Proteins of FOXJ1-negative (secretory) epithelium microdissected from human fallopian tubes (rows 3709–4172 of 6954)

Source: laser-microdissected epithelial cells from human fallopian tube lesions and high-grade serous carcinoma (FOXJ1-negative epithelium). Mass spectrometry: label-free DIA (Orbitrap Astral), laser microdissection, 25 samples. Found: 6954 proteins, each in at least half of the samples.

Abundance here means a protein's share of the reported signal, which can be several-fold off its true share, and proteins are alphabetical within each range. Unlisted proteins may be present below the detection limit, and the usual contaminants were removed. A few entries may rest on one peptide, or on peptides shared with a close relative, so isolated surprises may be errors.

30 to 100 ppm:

* AFG1L
* AGFG1
* CASP7
* CFAP410
* COL3A1
* CUL4B
* EDC3
* EML1
* EXOSC4
* FHIP2A
* INPP5E
* IPO11
* ITGB2
* MIS12
* MORF4L1
* MTIF2
* NEK1
* NF2
* NUDT8
* P4HA2
* PAM16
* PDLIM7
* Q6ZSR9 Uncharacterized protein FLJ45252
* RBM15B
* TAF9B
* TANC1
* TRIM32
* VRK3

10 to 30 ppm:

* A2ML1
* AACS
* AATF
* ABCA8
* ACAD11
* ACTR6
* ACYP2
* ADGRL2
* ADPGK
* ADRM1
* AFG2B
* AGO3
* AGPAT5
* AHDC1
* AIFM2
* AKAP8
* AKT1S1
* ALG10
* ANAPC2
* AP3M2
* AR
* ARHGEF6
* ARMCX3
* ARVCF
* ATG16L1
* ATN1
* BAG1
* BAIAP2L1
* BBS7
* BET1L
* BLOC1S5
* BLOC1S6
* BOD1L1
* BPGM
* BPTF
* BRD8
* BTD
* C1QA
* C2orf88
* C4B
* C4orf33
* CADM2
* CALB2
* CAMKK2
* CARD19
* CARMIL2
* CARNMT1
* CBFB
* CBX4
* CCDC17
* CCDC186
* CCDC187
* CCDC8
* CCDC86
* CCDC88C
* CCDC90B
* CD47
* CDC23
* CDH3
* CDK13
* CDK19
* CDKAL1
* CFAP36
* CFI
* CHL1
* CHMP1A
* CHMP5
* CHMP6
* CHTOP
* CLCC1
* CLIC6
* CLIP1
* CLN5
* CLN6
* CNOT9
* COG4
* COG7
* COMTD1
* COPS6
* CRBN
* CRELD1
* CRMP1
* CTDNEP1
* CTDP1
* CTR9
* CUL9
* CXXC1
* CYFIP2
* CYHR1
* DAG1
* DAXX
* DCAF5
* DDX41
* DECR2
* DHX29
* DHX40
* DHX8
* DIP2A
* DNAAF1
* DNAAF3
* DNAJC13
* DNASE2
* DNMT1
* DPH2
* DRAP1
* DTNB
* ECSIT
* EED
* EHF
* EHMT2
* EIF4E2
* ELF3
* ENSA
* ENTPD1
* EPB41L5
* EPS8
* ERGIC3
* FABP6
* FAM20B
* FAM3C
* FAM91A1
* FBXL20
* FBXO38
* FCER1G
* FERMT2
* FERMT3
* FERRY3
* FIS1
* FKBP8
* FOXRED1
* FRMD8
* FUCA2
* GALK2
* GALNT12
* GATD1
* GBP1
* GGTLC1
* GID8
* GK
* GLDC
* GLS
* GNAI3
* GOLGA3
* GOLGA7
* GOPC
* GOSR2
* GRHL2
* GRPEL1
* HECTD3
* HGD
* HIRA
* HK2
* HLTF
* HSPB6
* HTATIP2
* ICOSLG
* IFIT2
* IFT57
* IGHV3-7
* IKBIP
* IMP4
* INIP
* INTS10
* INTS7
* IRF3
* IRGQ
* ITPRID2
* JUND
* KIAA0319L
* KNG1
* KRAS
* KRI1
* LAMB1
* LDHAL6B
* LGALS7
* LIG1
* LRATD2
* LRP1
* LRRC45
* LRWD1
* LSM14A
* MAN1A2
* MAN1B1
* MAN2B1
* MAP2K2
* MAPK9
* MAX
* MBNL1
* MCFD2
* MED18
* MED8
* MEMO1
* METAP2
* METTL16
* MGAT2
* MICAL1
* MIDEAS
* MKKS
* MKS1
* MLH1
* MLLT1
* MNAT1
* MPDU1
* MRPL28
* MRPL44
* MRPL47
* MRPL9
* MRPS10
* MRPS26
* MRPS6
* MTA3
* MTPAP
* MTR
* MVB12A
* MYO18A
* MYO5A
* NADSYN1
* NAT14
* NCOA3
* NDRG3
* NDUFA6
* NDUFB2
* NEIL2
* NKAP
* NKIRAS2
* NME5
* NMRAL1
* NOL12
* NOP14
* NOP16
* NOS2
* NPHP4
* NQO2
* NR2C2
* NRDC
* NRDE2
* NT5C2
* NT5C3A
* NUDT14
* NUDT2
* NUDT9
* OFD1
* OMA1
* OPTN
* ORC4
* OTUD4
* OTUD7B
* OVCA2
* PADI2
* PARD6B
* PARS2
* PBX2
* PCNT
* PDHX
* PDZD11
* PEX19
* PEX5
* PEX6
* PGM5
* PGS1
* PHF8
* PHKA2
* PHYKPL
* PIBF1
* PIGO
* PIGR
* PIK3R4
* PIP4K2A
* PKHD1L1
* PLBD2
* PLCD3
* PLEKHG3
* PODXL
* POFUT2
* POLG2
* POLR1B
* POLR3F
* POP1
* PPAT
* PPP1R10
* PPP1R14C
* PPP2R2D
* PPP2R3C
* PPP3CB
* PPP4R3B
* PRKCA
* PRKD2
* PROM2
* PRPF39
* PRPSAP1
* PRR14
* PRUNE2
* PSMC6
* PSMG2
* PSMG3
* PTDSS1
* PTPMT1
* PTPN12
* PTPN2
* PTPN3
* PTPRE
* PXN
* QTRT2
* RAB22A
* RAB3GAP2
* RAB8B
* RAB9A
* RBM19
* RBM26
* RBM33
* RCOR1
* RGS10
* RGS19
* RIPK2
* RNASEH2C
* RNF14
* RPL36A
* RPL36AL
* RPP30
* RRAGC
* RRP8
* RTF2
* RTKN
* SBF2
* SBNO1
* SCAF1
* SCGB2A1
* SCLY
* SCO1
* SEC14L2
* SEC62
* SELENOF
* SELENOS
* SERPINF2
* SETD1A
* SETD1B
* SETMAR
* SFXN5
* SGPP1
* SH3KBP1
* SHARPIN
* SKAP2
* SLC12A7
* SLC27A3
* SLC37A4
* SLC4A1AP
* SLMAP
* SMAD4
* SMAP
* SMARCD3
* SMN1
* SNAPIN
* SNX27
* SPA17
* SPAG1
* SPG7
* SPNS1
* SRC
* SRCIN1
* SRGAP3
* SRPRB
* STK11IP
* STK3
* STK38
* STS
* SVIL
* SYAP1
* SYNJ2
* SZT2
* TAF6
* TBCC
* TBCK
* TCEA3
* TDP1
* TEAD1
* TERF2
* THOC7
* TIMM23
* TIMM29
* TLR3
* TM7SF2
* TMCO4
* TMED2
* TMEM11
* TMEM167A
* TMEM65
* TMEM97
* TMTC3
* TMUB1
* TNS1
* TOE1
* TPRKB
* TRABD
* TRAM1
* TRAPPC12
* TRAPPC5
* TRIM11
* TRUB1
* TSPAN14
* TSPO
* TTC9
* TUSC3
* TXLNA
* TYK2
* UBE2Q1
* UBE2R2
* UBE4B
* UBP1
* UBR1
* UBR3
* UBR5
* UBXN10
* UNK
* USP19
* UTP6
* VKORC1L1
* VPS18
* VPS53
* WDR19
* WDR24
* WDR44
* WDR74
* WDR75
* WDR82
* WIPF3
* XIAP
* YME1L1
* ZMPSTE24
* ZMYM2
* ZNF598
* ZNF622
* ZNF687
* ZNF703
* ZPR1
* ZRANB2
* ZZEF1